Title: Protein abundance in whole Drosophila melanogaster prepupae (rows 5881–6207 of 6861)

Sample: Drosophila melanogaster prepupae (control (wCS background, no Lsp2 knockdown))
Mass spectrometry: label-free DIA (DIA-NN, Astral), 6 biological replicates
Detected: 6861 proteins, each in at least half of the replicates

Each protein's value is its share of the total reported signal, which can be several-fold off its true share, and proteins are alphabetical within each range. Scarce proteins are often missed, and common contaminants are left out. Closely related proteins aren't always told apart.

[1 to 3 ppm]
141315_at GEO09367p1
AANATL7 Arylalkylamine N-acetyltransferase-like 7, isoform A
Aasdh Beta-alanine-activating enzyme
Acyp2 Acylphosphatase-2
Ada3 Transcriptional adaptor 3, isoform C
Ak6 Adenylate kinase isoenzyme 6 homolog
Alkbh8 Fe2OG dioxygenase domain-containing protein
AOX2 Aldehyde oxidase 2
Arp6 Actin-related protein 6
ast Protein asteroid
AttA/AttB Attacin-A
Aven Apoptosis and caspase activation inhibitor, isoform A
bbc Bb in a boxcar, isoform C
BcDNA:GH18955 GH18955p
BcDNA:RE20991 Galectin
BcDNA:RE36920 Heat shock factor-binding protein 1
BcDNA:RE63764 Uncharacterized protein, isoform H
BcDNA:RH70879 GEO08457p1
beat-VII Beaten path VII
BicDR Bicaudal D-related protein homolog
bigmax Bigmax
Bka Bekka
Blos4 Biogenesis of lysosome-related organelles complex 1 subunit 4
blow Blown fuse, isoform A
boi Interference hedgehog
BomBc2 Bomanin bicipital 2, isoform A
Br140 Bromodomain-containing protein homolog
Brf B-related factor 1
BTBD9 BTB/POZ domain-containing protein 9
Btk Tyrosine-protein kinase Btk
Bub1 Bub1 kinase, isoform A
BuGZ Bub3 interacting GLEBS and zinc finger domain protein, isoform F
bw Protein brown
C1GalTA Glycoprotein-N-acetylgalactosamine 3-beta-galactosyltransferase 1
Ca-alpha1D Voltage-dependent L-type calcium channel subunit alpha
CalpC Calpain-C
caly Ubiquitin carboxyl-terminal hydrolase calypso
Cdc23 Cell division cycle 23, isoform A
Cdc2rk Cdc2-related kinase
Cdc6 Cell division control protein
CG10336 Protein TIPIN homolog
CG10628 GTP-binding protein 10 homolog
CG11846 Guanylate cyclase
CG12604 Uncharacterized protein, isoform D
CG13851 Uncharacterized protein, isoform B
CG15512 Uncharacterized protein, isoform A
CG15675 GM01014p
CG18429 GH19985p
CG18675 Cilia- and flagella-associated protein 298
CG2909 ADP-ribosylarginine hydrolase CG2909
CG30347 Uncharacterized protein, isoform A
CG31460 Protein KRTCAP2 homolog
cg3225 RNA helicase
CG3527 Ribosomal RNA small subunit methyltransferase NEP1
CG42673 Capon-like protein
CG4502 Ubiquitin-conjugating enzyme E2Q-like protein CG4502
CG5645 Protein KRI1 homolog
CG6529 FI03320p
CG7072 GEO11286p1
CG7601 Dehydrogenase/reductase SDR family protein 7-like
CG8185 LD40680p
CK02422a Uncharacterized protein, isoform C
Cks85A Cyclin-dependent kinases regulatory subunit
cocoon TAR DNA-binding protein 43
conu Rho GTPase-activating protein conundrum
CrebA Cyclic AMP response element-binding protein A
CT35580 LD10349p
CT42567 Putative inorganic phosphate cotransporter
CTCF CTCF
Ctns Cystinosin
CycB G2/mitotic-specific cyclin-B
CycK Cyclin K, isoform A
CycT Cyclin-T
Cyp311a1 Probable cytochrome P450 311a1
D19A D19A
Damm Daydream
dbo Kelch-like protein diablo
Der-1 Derlin-1
Dgat2 Acyltransferase
dgt4 Augmin complex subunit dgt4
Diap1 Death-associated inhibitor of apoptosis 1
Diap2 Death-associated inhibitor of apoptosis 2
Dmel\CG10195 RE56218p
Dmel\CG10222 GPN-loop GTPase 2
Dmel\CG10376 SD03870p
Dmel\CG10581 IP06402p
Dmel\CG10631 Uncharacterized protein
Dmel\CG10657 LD40136p
Dmel\CG10927 tRNA-specific adenosine deaminase 2
Dmel\CG10979 LD10772p
Dmel\CG11560 Uncharacterized protein, isoform B
Dmel\CG11586 LD44732p
Dmel\CG12071 Uncharacterized protein, isoform D
Dmel\CG12194 Major facilitator superfamily domain-containing protein 1
Dmel\CG12531 Uncharacterized protein, isoform B
Dmel\CG13654 Uncharacterized protein, isoform A
Dmel\CG13676 Uncharacterized protein, isoform A
Dmel\CG14200 Uncharacterized protein, isoform B
Dmel\CG14450 RE67859p
Dmel\CG14752 MIP13653p
Dmel\CG14764 LD39211p
Dmel\CG14795 Uncharacterized protein
Dmel\CG14820 Zinc carboxypeptidase A 1
Dmel\CG14933 GH09228p1
Dmel\CG15012 GEO04055p1
Dmel\CG15080 Mucin-5AC
Dmel\CG15533 Sphingomyelin phosphodiesterase
Dmel\CG15890 FI18259p1
Dmel\CG1622 Pre-mRNA-splicing factor 38
Dmel\CG16952 Uncharacterized protein, isoform H
Dmel\CG17681 N-acetyltransferase domain-containing protein
Dmel\CG17841 BcDNA.GH12326
Dmel\CG18081 Zinc finger protein 706
Dmel\CG2063 LP07727p
Dmel\CG2124 CG2124
Dmel\CG2765 MIP21584p
Dmel\CG31076 Leucine-rich melanocyte differentiation-associated protein
Dmel\CG31769 RH26533p
Dmel\CG32278 GH26392p
Dmel\CG32706 Activator of basal transcription 1
Dmel\CG3342 GH18625p
Dmel\CG3355 Uncharacterized protein, isoform A
Dmel\CG34140 tRNA pseudouridine synthase
Dmel\CG3625 IP17118p
Dmel\CG3894 Neuralized-like protein 2
Dmel\CG42245 GEO02494p1
Dmel\CG42361 Uncharacterized protein
Dmel\CG42487 Uncharacterized protein
Dmel\CG4282 LD21421p
Dmel\CG42833 Secreted protein
Dmel\CG5439 LD35592p
Dmel\CG5466 GH15831p
Dmel\CG6340 GH25653p
Dmel\CG6660 Elongation of very long chain fatty acids protein
Dmel\CG6833 RNA exonuclease 4
Dmel\CG7029 Uncharacterized protein, isoform G
Dmel\CG7384 LD46023p
Dmel\CG7492 LD12639p
Dmel\CG7910 AT07710p
Dmel\CG8060 BTB domain-containing protein
Dmel\CG8435 Splicing factor YJU2
Dmel\CG8492 lysozyme
Dmel\CG9084 Phospholipid scramblase
Dmel\CG9717 RE02508p
dRNF34 Uncharacterized protein, isoform A
E23 Early gene at 23, isoform C
eap L-aminoadipate-semialdehyde dehydrogenase-phosphopantetheinyl transferase
EcR Ecdysone receptor
Edem1 alpha-1,2-Mannosidase
EDTP Egg-derived tyrosine phosphatase, isoform C
EG:100G10.1 EG:100G10.1 protein
ema Protein CLEC16A homolog
Epac Exchange protein directly activated by cAMP, isoform E
epsilonTry Trypsin epsilon
Es2 Splicing factor ESS-2 homolog
Esp Epidermal stripes and patches, isoform A
Est-Q Carboxylic ester hydrolase
Fancd2 Fanconi anemia group D2 protein homolog
Fatp2 Long-chain-fatty-acid--CoA ligase
Fbxl4 F box and leucine-rich-repeat gene 4
Fbxo42 GH02866p
fl(2)d Pre-mRNA-splicing regulator female-lethal(2)D
Frmd5 FI22325p1
fzr Fizzy-related, isoform A
G6p FI19814p1
GATAd FI19405p1
GEFmeso FI17866p1
Gfr GDP-fucose transporter, Golgi
GluRIIE FI04462p
gNacalpha GH09281p
Gtpbp1 Dgp-1, isoform A
hbs Hibris, isoform B
heix UbiA prenyltransferase domain-containing protein 1 homolog
Hexim Hexamethylene bisacetamide inducible, isoform B
HisT Choline/ethanolamine transporter FLVCR1
hng3 Hinge3, isoform A
HP5 Heterochromatin protein 5, isoform B
HPS1 GH27401p
Hr78 Nuclear hormone receptor HR78
Hsc70-2 Heat shock 70 kDa protein cognate 2
hth Homeobox protein homothorax
ida Anaphase-promoting complex subunit 5
IKKbeta Inhibitor of nuclear factor kappa-B kinase subunit beta
Impbeta11 Importin beta11
inaE sn-1-specific diacylglycerol lipase
IntS15 Integrator complex subunit 15
Irk3 Inwardly rectifying potassium channel 3, isoform C
jef Jet fuel, isoform A
JMJD7 Bifunctional peptidase and (3S)-lysyl hydroxylase JMJD7
Jon66Ci Jonah 66Ci
Jon99Cii/Jon99Ciii Serine protease 1
Jra Transcription factor Jra
jvl Javelin-like, isoform F
Keap1 FI11917p
l(3)neo38 Lethal (3) neo38, isoform F
lbk Lambik
Lint-1 L(3)mbt interacting protein 1, isoform A
Lnk Lnk, isoform E
LpR2 Lipophorin receptor 2, isoform C
Lrch Leucine-rich-repeats and calponin homology domain protein, isoform B
LUBEL E3 ubiquitin-protein ligase lubel
LysS Lysozyme S
Lztr1 Leucine-zipper-like transcriptional regulator 1 homolog
mbm Protein mushroom body miniature
MED31 Mediator of RNA polymerase II transcription subunit 31
melt Protein melted
MET30 WD repeat domain-containing protein 83
Mia40 GEO12235p1
mIF3 Mitochondrial translation initiation factor 3, isoform C
miple1 Midkine and pleiotrophin 1, isoform A
Mkrn1 RING-type E3 ubiquitin transferase
mldr Mitochondrial ribonuclease P catalytic subunit
Mocs2B Molybdopterin synthase catalytic subunit
moody Moody, isoform C
morgue E2 ubiquitin-conjugating enzyme
mr Anaphase-promoting complex subunit 2
mre11 Double-strand break repair protein
Msh6 Probable DNA mismatch repair protein Msh6
mTerf3 Transcription termination factor 3, mitochondrial
mus101 Mutagen-sensitive 101
muskelin FI21269p1
mxc Multi sex combs, isoform A
myd GH10101p
Myd88 LD20892p
Myo28B1 Myosin 28B1, isoform B
Nadk1a NAD(+) kinase
naz Nazgul, isoform A
Ndfip Nedd4 family interacting protein
neo GH22837p
Nep1 Neprilysin-1
NFAT NFAT nuclear factor, isoform B
NimB4 GH23407p
NimC1 Nimrod C1, isoform A
NiPp1 Nuclear inhibitor of protein phosphatase 1
NKAIN Sodium/potassium-transporting ATPase subunit beta-1-interacting protein
nmo Mitogen-activated protein kinase
Noa36 Zinc finger protein 330 homolog
not Ubiquitin carboxyl-terminal hydrolase nonstop
Npc2f LP08842p
Ntmt Alpha N-terminal protein methyltransferase 1
O-fut2 GDP-fucose protein O-fucosyltransferase 2
omd Integrator complex subunit 5
Orct2 Organic cation transporter-like protein
OtopLb Otopetrin-like b, isoform B
p190 LD40262p
PAN3 PAN2-PAN3 deadenylation complex subunit PAN3
Pc Polycomb group protein Pc
Pcf11 Pcf11 cleavage and polyadenylation factor subunit, isoform E
pcs SH3 domain-binding protein 5 homolog
Pde6 cGMP-specific 3',5'-cyclic phosphodiesterase
Pex12 Peroxisome assembly protein 12
Pgant35A Polypeptide N-acetylgalactosaminyltransferase 35A
phtf Protein phtf
PIG-H IP07787p
PIG-O GPI ethanolamine phosphate transferase 3
Pino Protein pinocchio
pippin RH09188p
Pldn Biogenesis of lysosome-related organelles complex 1 subunit 6
PNUTS Phosphatase 1 nuclear targeting subunit, isoform D
PolD3 DNA polymerase delta subunit 3
PolE1 DNA polymerase epsilon catalytic subunit 1
Polr3H DNA-directed RNA polymerase III subunit RPC8
Proc Proctolin
Proc-R Proctolin receptor, isoform A
Psc Polycomb group protein Psc
Rab23 Ras-related protein Rab-23
RabX1 LD47384p
Rbfox1 RNA-binding Fox protein 1, isoform M
RecQ5 DNA 3'-5' helicase
Rich Guanine nucleotide exchange factor subunit Rich
RIOK2 non-specific serine/threonine protein kinase
Rnb LD33331p
Rnf146 E3 ubiquitin-protein ligase
robo2 FI23903p1
RpL22-like Large ribosomal subunit protein eL22
Rpp20 Ribonuclease P protein subunit p20
RpS5b Small ribosomal subunit protein uS7B
Rrp7 LD29822p
rtv UPAR/Ly6 domain-containing protein rtv
sax receptor protein serine/threonine kinase
scramb1 Phospholipid scramblase
SecS O-phosphoseryl-tRNA(Sec) selenium transferase
sif Still life, isoform Q
sinu Sinuous
slow LD16414p
SMSr Ceramide phosphoethanolamine synthase
sns Sticks and stones, isoform C
sotv Exostosin-2
sPLA2 phospholipase A2
Sras CAAX prenyl protease 2
Srpk79D non-specific serine/threonine protein kinase
Ssk Protein snakeskin
Start1 Steroidogenic acute regulatory protein-like
stnA Protein stoned-A
Su(H) Suppressor of hairless protein
su(sable) Protein suppressor of sable
Sulf1 Extracellular sulfatase SULF-1 homolog
sut1 LD44652p
Tango14 ditrans,polycis-polyprenyl diphosphate synthase [(2E,6E)-farnesyldiphosphate specific]
Tbce Tubulin-specific chaperone E
THADA tRNA (32-2'-O)-methyltransferase regulator THADA
Tim22 Mitochondrial import inner membrane translocase subunit Tim22
Tl Protein toll
TM4SF Transmembrane 4 superfamily, isoform C
Tmep IP17403p
TpnC4 FI07231p
tra2 Transformer-2 sex-determining protein
trbd Ubiquitin thioesterase trabid
Triap2 AT19138p
Tsp42Ej GH01773p
ttk Protein tramtrack, beta isoform
tutl Turtle, isoform H
twit UPAR/Ly6 domain-containing protein twit
Ugalt EG:100G10.5 protein
Ugt49B2 UDP-glucuronosyltransferase
Ugt49C1 UDP-glucuronosyltransferase
Vang Vang-like protein
vanin-like Vanin-like protein 1
vers LD20590p
Vsp37A EG:115C2.5 protein
wash WASH complex subunit 1
Wdr20 WD repeat-containing protein 20 homolog
Wdr59 GATOR2 complex protein Wdr59
xit Probable dolichyl pyrophosphate Glc1Man9GlcNAc2 alpha-1,3-glucosyltransferase
yip3 FI08136p
YL-1 Vacuolar protein sorting-associated protein 72 homolog
Zif LD25151p